== NCU04946 Mitochondrial outer membrane protein OM14 C-terminal domain-containing protein, Neurospora crassa [Q7S3S1] ==

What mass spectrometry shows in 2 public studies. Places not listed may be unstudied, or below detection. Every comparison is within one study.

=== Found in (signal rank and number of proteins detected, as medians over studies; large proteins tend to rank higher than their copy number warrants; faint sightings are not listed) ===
* cultured cells	rank 770 of 3600 (1 study)
* conidia	rank 1300 of 3600 (1 study)
* mycelium	rank 1400 of 3600 (1 study)